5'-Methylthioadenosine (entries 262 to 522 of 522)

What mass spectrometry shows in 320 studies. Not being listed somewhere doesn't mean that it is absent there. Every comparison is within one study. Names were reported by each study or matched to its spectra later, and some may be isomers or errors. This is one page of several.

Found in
- large intestine contents (Mus musculus with Eggerthella lenta) | 1 study
- small intestine contents (Mus musculus) | 1 study
- small intestine contents (Mus musculus with Eggerthella lenta) | 1 study
- choroid plexus (Mus musculus) | 1 study
- cultured kidney cells (Mus musculus) | 1 study
- fetal brain (Mus musculus) | 1 study
- fetal heart (Mus musculus) | 1 study
- fetal liver (Mus musculus) | 1 study
- colon contents (Mus musculus) | 1 study
- HY19636 cells (Mus musculus) | 1 study
- MEL cells (Mus musculus) | 1 study
- erythroid progenitor cells (Mus musculus) | 1 study
- colon mucosa (Mus musculus) | 1 study
- extraocular muscle (Mus musculus) | 1 study
- bladder (Mus musculus) | 1 study
- pancreas (Mus musculus) | 1 study
- thymus (Mus musculus) | 1 study
- tongue (Mus musculus) | 1 study
- cortex (Mus musculus) | 1 study
- hippocampus (Mus musculus) | 1 study
- stomach contents (Mus musculus) | 1 study
- proximal small intestine contents (Mus musculus) | 1 study
- mid small intestine contents (Mus musculus) | 1 study
- distal small intestine contents (Mus musculus) | 1 study
- bronchoalveolar lavage fluid (Mus musculus) | 1 study
- Pfa1 cells (Mus musculus) | 1 study
- extensor digitorum longus muscle (Mus musculus) | 1 study
- soleus muscle (Mus musculus) | 1 study
- lung tumor-derived cell lines (Mus musculus) | 1 study
- MPNST cell lines (Mus musculus) | 1 study
- 3T3-L1 cells (Mus musculus) | 1 study
- red blood cells (Mus musculus) | 1 study
- edible part (Musa acuminata) | 1 study
- multiple tissues (Musa balbisiana) | 1 study
- cultured cells (Mycobacterium tuberculosis) | 1 study
- several tissues (Nephrolepis auriculata) | 1 study
- plant tissue (Nerium oleander) | 1 study
- several tissues (Nyssa sinensis) | 1 study
- edible part (Ocimum basilicum) | 1 study
- leaf (Ocimum basilicum) | 1 study
- plant tissue (Oenanthe javanica) | 1 study
- plant tissue (Opuntia dillenii) | 1 study
- plant tissue (Ormosia hosiei) | 1 study
- mixed tissues (Oryza sativa) | 1 study
- flag leaf (Oryza sativa) | 1 study
- leaf (Oryza sativa) | 1 study
- several tissues (Osmanthus fragrans) | 1 study
- plant tissue (Passiflora edulis) | 1 study
- coral (Pavona decussata) | 1 study
- plant tissue (Perilla frutescens) | 1 study
- plant tissue (Persicaria chinensis) | 1 study
- edible part (Phaseolus vulgaris) | 1 study
- plant tissue (Phyllostachys edulis) | 1 study
- whole plant tissues (Physcomitrium patens) | 1 study
- plant tissue (Pinellia ternata) | 1 study
- plant tissue (Pithecellobium dulce) | 1 study
- infected red blood cells (Plasmodium falciparum) | 1 study
- plant tissue (Platycodon grandiflorus) | 1 study
- plant tissue (Pleuropterus multiflorus) | 1 study
- plant tissue (Polygonatum cyrtonema) | 1 study
- cultured cells (Porphyromonas gingivalis) | 1 study
- plant tissue (Portulaca oleracea) | 1 study
- plant tissue (Prunus persica) | 1 study
- cultured cells (Pseudomonas monteilii) | 1 study
- several tissues (Pterocarpus macrocarpus) | 1 study
- several tissues (Punica granatum) | 1 study
- edible part (Pyrus communis) | 1 study
- plant tissue (Quercus aliena) | 1 study
- several tissues (Raphanus sativus) | 1 study
- blood serum (Rattus norvegicus) | 1 study
- amniotic fluid (Rattus norvegicus) | 1 study
- esophageal epithelium (Rattus norvegicus) | 1 study
- gastrocnemius muscle (Rattus norvegicus) | 1 study
- heart (Rattus norvegicus) | 1 study
- white adipose tissue (Rattus norvegicus) | 1 study
- cortex (Rattus norvegicus) | 1 study
- hypothalamus (Rattus norvegicus) | 1 study
- skeletal muscle (vastus lateralis) (Rattus norvegicus) | 1 study
- kidney (Rattus norvegicus) | 1 study
- adrenal gland (Rattus norvegicus) | 1 study
- colon (Rattus norvegicus) | 1 study
- spleen (Rattus norvegicus) | 1 study
- ovary (Rattus norvegicus) | 1 study
- lung (Rattus norvegicus) | 1 study
- small intestine (Rattus norvegicus) | 1 study
- brown adipose tissue (Rattus norvegicus) | 1 study
- vena cava (Rattus norvegicus) | 1 study
- cerebral cortex (Rattus norvegicus) | 1 study
- plant tissue (Rhynchosia volubilis) | 1 study
- plant tissue (Robinia pseudoacacia) | 1 study
- plant tissue (Rosa multiflora) | 1 study
- plant tissue (Rostellularia procumbens) | 1 study
- mixed tissues (Sagittaria trifolia) | 1 study
- plant tissue (Salix chienii) | 1 study
- plant tissue (Schisandra chinensis) | 1 study
- adult female worms (Schistosoma mansoni) | 1 study
- plant tissue (Scutellaria barbata) | 1 study
- plant tissue (Sedum alfredii) | 1 study
- plant tissue (Selaginella moellendorffii) | 1 study
- plant tissue (Sesbania cannabina) | 1 study
- edible part (Solanum lycopersicum) | 1 study
- fruit (Solanum lycopersicum) | 1 study
- plant tissue (Solanum nigrum) | 1 study
- edible part (Solanum tuberosum) | 1 study
- several tissues (Solidago canadensis) | 1 study
- edible part (Spinacia oleracea) | 1 study
- plant tissue (Stachyurus yunnanensis) | 1 study
- cultured cells (Staphylococcus aureus) | 1 study
- plant tissue (Stemona japonica) | 1 study
- cultured cells (Streptococcus gordonii) | 1 study
- cultured cells (Streptococcus mutans) | 1 study
- cultured cells (Streptococcus oralis) | 1 study
- mixed tissues (Syzygium hancei) | 1 study
- plant tissue (Tamarindus indica) | 1 study
- blood plasma (Tamiasciurus hudsonicus) | 1 study
- whole plant (Taraxacum mongolicum) | 1 study
- mixed tissues (Taxus wallichiana) | 1 study
- mixed tissues (Toxicodendron succedaneum) | 1 study
- plant tissue (Triadica sebifera) | 1 study
- several tissues (Triticum aestivum) | 1 study
- grain (Triticum aestivum) | 1 study
- plant tissue (Vachellia farnesiana) | 1 study
- plant tissue (Vernicia fordii) | 1 study
- cultured cells (Vibrio cholerae) | 1 study
- plant tissue (Wisteria sinensis) | 1 study
- tadpole (Xenopus tropicalis) | 1 study
- tail (Xenopus tropicalis) | 1 study
- whole tadpole (Xenopus tropicalis) | 1 study
- kernel (Zea mays) | 1 study
- several tissues (Zea mays) | 1 study
- leaf (Zea mays) | 1 study
- edible part (Zea mays) | 1 study
- gut (microbial community with Mus musculus) | 1 study
- small intestine contents (microbial community with Mus musculus) | 1 study
- cecal contents (microbial community with Mus musculus) | 1 study
- feces (microbial community with Mus musculus) | 1 study
- feces (microbial community with Canis lupus familiaris) | 1 study
- small intestine lumen (microbial community with Homo sapiens) | 1 study
- stool (microbial community with Homo sapiens) | 1 study

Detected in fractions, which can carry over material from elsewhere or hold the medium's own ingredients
- cultured cells, culture medium (Acinetobacter johnsonii) | 1 study
- cultured cells, culture medium (Acinetobacter radioresistens) | 1 study
- cultured cells, culture medium (Eggerthella lenta) | 1 study
- cultured cells, culture medium (Escherichia coli) | 1 study
- oral keratinocytes, culture medium (Homo sapiens) | 1 study
- BeWo cells, culture medium (Homo sapiens) | 1 study
- HT-29 cells, culture medium (Homo sapiens) | 1 study
- Caco-2 cells, culture medium (Homo sapiens) | 1 study
- cardiac fibroblasts, culture medium (Homo sapiens) | 1 study
- CAR-T cells, culture medium (Homo sapiens) | 1 study
- erythrocyte culture medium, culture medium (Homo sapiens) | 1 study
- erythrocyte culture medium, culture medium (Homo sapiens with Babesia divergens) | 1 study
- neural progenitor cells, culture medium (Homo sapiens) | 1 study
- heart interstitial fluid, interstitial fluid (Mus musculus) | 1 study
- kidney interstitial fluid, interstitial fluid (Mus musculus) | 1 study
- liver interstitial fluid, interstitial fluid (Mus musculus) | 1 study
- lung interstitial fluid, interstitial fluid (Mus musculus) | 1 study
- culture medium (Mus musculus) | 1 study
- cultured cells, culture medium (Phaeodactylum tricornutum) | 1 study
- cultured cells, culture medium (Veillonella parvula) | 1 study

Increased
- ranolazine vs no ranolazine in vemurafenib-resistant cells [human A375 melanoma cells]: 1.6× (n=4)
- obese with neuropathy vs lean controls [blood plasma of obese adults vs blood plasma of lean adults without neuropathy]: 1.7× (n=43)
- mdx vs wild type, both without stress [blood plasma of adult male C57BL/10 wild-type and mdx mice]: 3× (n=8)
- mdx vs wild type, both after scruff stress [blood plasma of adult male C57BL/10 wild-type and mdx mice]: 2.5× (n=8)
- LPS + IFN-gamma (18 h) vs untreated, in Hif1a knockout cells [bone marrow-derived macrophages from mice]: 2× (n=4)
- IL-4 (20 ng/ml, 16 h) vs untreated, in wild-type [bone marrow-derived macrophages from C57BL/6J mice]: 1.8× (n=4)
- β-glucan training then LPS restimulation vs naive [bone marrow-derived macrophages from C57BL/6 mice, differentiated in culture with M-CSF]: 2.7× (n=8)
- GOT1 knockout vs wild type, activated for 24 h [OT-I CD8+ T cells from mouse spleen and lymph nodes, activated in culture with anti-CD3 and anti-CD28]: 1.7× (n=3)
- high-fat diet (placebo water) vs chow diet [cecal contents of C57BL/6J mice]: 9.1× (n=3)
- vancomycin vs placebo, both on high-fat diet [cecal contents of 129S1/SvImJ mice]: 24× (n=4)
- vancomycin vs placebo, both on high-fat diet [cecal contents of C57BL/6J mice]: 4.2× (n=4)
- five-member bacterial community vs germ-free [cecal contents of adult male Swiss Webster mice]: 2.5× (n=9)
- six-member bacterial community vs germ-free [cecal contents of adult male Swiss Webster mice]: 2.3× (n=9)
- 14SM colonization vs germ-free, both on fiber-rich diet [cecal contents of BALB/c mice colonized with a 14-member synthetic human gut microbiota vs cecal contents of germ-free BALB/c mice]: 4.6× (n=4)
- embryonic (E14.5) CSF vs adult female CSF, both frozen [frozen cerebrospinal fluid of CD-1 mice vs frozen cerebrospinal fluid of adult CD-1 mice]: 2.1× (n=4)
- embryonic (E14.5) CSF vs adult male CSF, both frozen [frozen cerebrospinal fluid of CD-1 mice vs frozen cerebrospinal fluid of adult CD-1 mice]: 1.6× (n=4)
- VISA mutant 2 vs parent strain MM66 [cells of Staphylococcus aureus hVISA strain MM66]: 1.6× (n=3)
- 12 days vs 0 days after inoculation [spent medium from axenic Phaeodactylum tricornutum cultures]: 630× (n=4)
- AB8n2 culture vs uninoculated medium, both with 0 mM acetate at 50 h [culture supernatant of Eggerthella lenta in defined EDM1 medium]: quantified only in AB8n2 0 mM (n=3)
- DSM 2243 culture vs uninoculated medium, both with 10 mM acetate at 50 h [culture supernatant of Eggerthella lenta in defined EDM1 medium]: 4.7× (n=3)
- AB8n2 culture vs uninoculated medium, both with 10 mM acetate at 50 h [culture supernatant of Eggerthella lenta in defined EDM1 medium]: 9.6× (n=3)
- Valencia culture vs uninoculated medium, both with 10 mM acetate at 50 h [culture supernatant of Eggerthella lenta in defined EDM1 medium]: 8.4× (n=3); this study has 2 more such comparisons
- 0.15 mM MnCl2 for 60 min vs untreated, yqgC sodA deletion [Bacillus subtilis CU1065 cells grown in LB]: 1.6× (n=3)
- medium after 10 h of activated T cell culture vs blank medium at 10 h [culture medium conditioned by activated mouse OT-I CD8+ T cells vs cell culture medium without cells, incubated for 10 h]: 2.9× (n=3)
- medium after 30 h of activated T cell culture vs blank medium at 30 h [culture medium conditioned by activated mouse OT-I CD8+ T cells vs cell culture medium without cells, incubated for 30 h]: 10× (n=3)
- medium after 48 h of activated T cell culture vs blank medium at 48 h [culture medium conditioned by activated mouse OT-I CD8+ T cells vs cell culture medium without cells, incubated for 48 h]: 17× (n=3)
- amoxicillin vs vehicle [luminal contents of the distal small intestine of C57BL/6 mice]: 5.3× (n=6)
- early stage ESCC tumour vs normal tissue [esophageal mucosa tissue from people with or without esophageal squamous cell carcinoma]: 2.1× (n=16)
- Clostridia consortium colonization vs germ-free [feces of germ-free C57BL/6 mice]: 5.9× (n=4)
- six-member bacterial community vs germ-free [feces of adult male Swiss Webster mice]: 2.4× (n=3)
- week 4 vs week 1 after diagnosis [stool of people with primary Clostridioides difficile infection]: 2.5× (n=36)
- age 2 months vs birth [feces of infants and young children]: 3.9× (n=40)
- age 6 months vs birth [feces of infants and young children]: 2.5× (n=40)
- CKi (8 h) vs untreated [cultured human glioblastoma cells]: 2.2× (n=3)
- hypoxia (2% O2) vs normoxia (21% O2) [human HCT-116 colorectal cancer cells, aqueous-phase metabolite extract]: 3.8× (n=10)
- anoxia (0.1% O2) vs normoxia (21% O2) [human HCT-116 colorectal cancer cells, aqueous-phase metabolite extract]: 16× (n=10)
- anoxia (0.1% O2) vs hypoxia (2% O2) [human HCT-116 colorectal cancer cells, aqueous-phase metabolite extract]: 3.9× (n=10)
- paclitaxel (24 h) vs untreated [human HCT-116 colorectal cancer cells]: 3.4× (n=4)
- P. falciparum-infected vs uninfected red blood cells, both untreated [magnetically purified Plasmodium falciparum 3D7 trophozoite-infected human red blood cells vs uninfected human red blood cells]: 4.5× (n=3, technical repeats)
- olaparib-resistant (T320) vs drug-naive parental, both off drug [human Kuramochi ovarian cancer cells adapted to 320 uM olaparib vs human Kuramochi ovarian cancer cells, drug-naive parental]: 4.2× (n=3)
- daytime feeding vs night feeding, collected at ZT23 [liver of adult male C57BL/6 mice]: 3.6× (n=3)
- p38 gamma knockdown vs scrambled control [human MDA-MB-231 breast cancer cells]: 1.6× (n=10)
- BCS plus copper chloride vs BCS alone [human NALM6 leukemia cells]: 2.7× (n=3)
- BCS with CuCl2 rescue vs BCS alone [human SEM leukemia cells]: 1.7× (n=3)
- 24 h after tail amputation vs 0 h after amputation [tail tissue of Xenopus tropicalis tadpoles (stage 41-43)]: 1.9× (n=8)
- 2 weeks before death vs more than 12 weeks before death [urine of patients with lung cancer]: 2.1× (n=18)

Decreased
- STZ plus high-fat diet (STAM) vs control at 7 weeks of age [serum of male C57BL/6 STAM-model mice at 7 weeks of age]: 1.9× (n=5)
- LPS priming and ATP stimulation vs untreated [bone marrow-derived macrophages from mice, cultured with L929-conditioned medium]: 4.9× (n=4)
- G6pd knockout vs G6pd control [activated splenic naive CD8+ T cells from male C57BL/6J mice, cultured with anti-CD3, anti-CD28 and IL-2 for 24 h]: 28× (n=3)
- Pgd knockout vs Pgd flox/flox control [activated splenic CD8+ T cells from mice, cultured 24 h with anti-CD3, anti-CD28 and IL-2]: 1.8× (n=3)
- streptomycin treatment vs untreated [cecal contents of adult C57BL/6 mice]: 2.7× (n=4)
- high-fat diet (placebo water) vs chow diet [cecal contents of 129S1/SvImJ mice]: 5× (n=4)
- Clostridium sporogenes mono-colonization vs germ-free [cecal contents of adult male Swiss Webster mice]: 1.8× (n=4)
- 36 °C vs 22 °C ambient temperature for 7 days [cecal contents of mice]: 1.5× (n=10)
- fiber-rich vs fiber-free diet, both germ-free [cecal contents of germ-free BALB/c mice]: 3.6× (n=4)
- 2 h methionine removal vs 0 h (methionine-supplemented) [met6 knockout Saccharomyces cerevisiae CEN.PK cells]: 5× (n=3)
- 4 h methionine removal vs 0 h (methionine-supplemented) [met6 knockout Saccharomyces cerevisiae CEN.PK cells]: 9× (n=3)
- 15 h methionine removal vs 0 h (methionine-supplemented) [met6 knockout Saccharomyces cerevisiae CEN.PK cells]: 28× (n=3)
- 2 h after SAM withdrawal vs 0 h [SAM1 SAM2 double-knockout Saccharomyces cerevisiae cells (CEN.PK)]: 2.1× (n=3)
- 4 h after SAM withdrawal vs 0 h [SAM1 SAM2 double-knockout Saccharomyces cerevisiae cells (CEN.PK)]: 3.3× (n=3)
- 6 h after SAM withdrawal vs 0 h [SAM1 SAM2 double-knockout Saccharomyces cerevisiae cells (CEN.PK)]: 2.4× (n=3)
- 15 h after SAM withdrawal vs 0 h [SAM1 SAM2 double-knockout Saccharomyces cerevisiae cells (CEN.PK)]: 5.1× (n=3)
- 0.15 mM MnCl2 vs untreated [Bacillus subtilis CU1065 cells grown in LB]: 2.1× (n=3)
- SHIN1 (48 h) vs vehicle [lineage-depleted erythroid progenitor cells from E14.5 mouse fetal liver, expanded in culture]: 1.8× (n=3)
- Bacteroides thetaiotaomicron mono-colonization vs germ-free [feces of adult male Swiss Webster mice]: 1.8× (n=4)
- Clostridium sporogenes mono-colonization vs germ-free [feces of adult male Swiss Webster mice]: 1.6× (n=4)
- Anaerostipes sp. mono-colonization vs germ-free [feces of adult male Swiss Webster mice]: 1.7× (n=8)
- colorectal cancer vs healthy controls [human feces]: 3.8× (n=30)
- Altered Schaedler flora colonization vs germ-free [feces of adult male C57BL/6 mice]: 35× (n=6)
- specific pathogen free microbiota vs germ-free [feces of adult male C57BL/6 mice]: 3.6× (n=6)
- 5 days low serum vs standard culture, control fibroblasts [cultured human fibroblasts from patients]: 1.9× (n=7)
- CHCHD10 S59L/+ knock-in vs wild type [heart of symptomatic mice]: 1.8× (n=12)
- 24-month-old vs 3-month-old [heart of female C57BL/6NCrl mice]: 1.5× (n=7)
- methionine removal vs methionine present, both cystine-deprived [human HT1080 fibrosarcoma cells]: 4.1× (n=3)
- 200 nM Bxa protein vs buffer control [culture medium of human HT-29 cells]: 2.4× (n=3)
- atovaquone (10x IC50, 2.5 h) vs untreated, drug-sensitive D6 strain [trophozoite-stage Plasmodium falciparum-infected human red blood cells]: 1.6× (n=3)
- 1000 nM methotrexate (24 h) vs vehicle [human K562 cells]: 1.9× (n=10)
- SHIN1 (1.25 uM, 48 h) vs vehicle, both in 2000 nM folic acid [human K562 cells]: 2.3× (n=3)
- 100 nM folic acid for 4 days vs 2,000 nM folic acid [human K562 cells]: 1.7× (n=4)
- 100 nM folic acid for 8 days vs 2,000 nM folic acid [human K562 cells]: 2.1× (n=3)
- homocysteine medium (2 h) vs methionine medium [human MDA-MB-468 breast cancer cells]: 3.3× (n=4)
- homocysteine medium (4 h) vs methionine medium [human MDA-MB-468 breast cancer cells]: 3.1× (n=4)
- homocysteine medium (8 h) vs methionine medium [human MDA-MB-468 breast cancer cells]: 2.9× (n=4)
- homocysteine medium (12 h) vs methionine medium [human MDA-MB-468 breast cancer cells]: 2.6× (n=4)
- homocysteine medium (24 h) vs methionine medium [human MDA-MB-468 breast cancer cells]: 1.6× (n=4)
- BCS vs vehicle [human NALM6 leukemia cells]: 3.4× (n=3)
- BCS vs vehicle [human NALM6 leukemia cells]: 2.8× (n=3)
- Prdx2 knockout vs wild type, biotin-labelled cells at 15 days [red blood cells of adult male C57BL/6 mice]: 1.7× (n=4)
- Prdx2 knockout vs wild type, biotin-labelled cells at 20 days [red blood cells of adult male C57BL/6 mice]: 1.9× (n=4)
- 20 days vs 8 days after biotin labelling, Prdx2 knockout biotin-labelled cells [red blood cells of adult male C57BL/6 mice]: 1.5× (n=4)
- BCS vs vehicle [human SEM leukemia cells]: 1.8× (n=3)
- BCS vs vehicle [human SEM leukemia cells]: 1.5× (n=3)
- 7 Gy irradiation vs not irradiated, both saline-infused [spleen of mice]: 1.9× (n=4)
- 8 Gy irradiation vs not irradiated, both saline-infused [spleen of mice]: 2× (n=4)
- 9 Gy irradiation vs not irradiated, both saline-infused [spleen of mice]: 2.2× (n=4)
- 10 Gy irradiation vs not irradiated, both saline-infused [spleen of mice]: 2.4× (n=4); this study has 5 more such comparisons

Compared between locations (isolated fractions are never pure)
- kidney vs liver [Mus musculus]: 2× higher (n=3)
- kidney vs heart interstitial fluid [Mus musculus interstitial fluid]: 1.7× lower (n=8)
- liver vs heart [Mus musculus]: 1.5× higher (n=8)
- lung vs heart interstitial fluid [Mus musculus interstitial fluid]: 2.1× lower (n=8)
- olfactory bulb vs cerebral cortex [brain regions of 92-week-old wild-type C57BL/6N mice]: 1.5× higher (n=15)
- tumor interstitial fluid vs plasma [Mus musculus]: 3.8× higher (n=14)